**Precorrin-2 C20-methyltransferase (cobI) in Pseudomonas putida**

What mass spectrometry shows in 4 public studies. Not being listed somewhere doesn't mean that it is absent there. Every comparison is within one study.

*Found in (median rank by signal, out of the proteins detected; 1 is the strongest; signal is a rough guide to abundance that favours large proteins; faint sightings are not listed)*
cultured cells — rank 1200 of 1900 (3 studies, 1200 to 1300)

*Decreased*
Pseudomonas putida KT2440 wild-type strain cultures | acetate vs glucose as carbon source | 2.5× (n=3)
Pseudomonas putida KT2440 engineered strain 2595 | 48 h vs 8 h in deepwell plates | 2.7× (n=3)
Pseudomonas putida KT2440 CRISPRi strains engineered for isoprenol production | CRISPRi PP_0812+PP_0813 vs control strain | 2.4× (n=3)
Pseudomonas putida KT2440 CRISPRi strains engineered for isoprenol production | CRISPRi PP_0813+PP_0814+PP_0815 vs control strain | 2.5× (n=3)
Pseudomonas putida KT2440 CRISPRi strains engineered for isoprenol production | CRISPRi PP_0814+PP_0815+PP_1506 vs control strain | quantified only in control (n=3)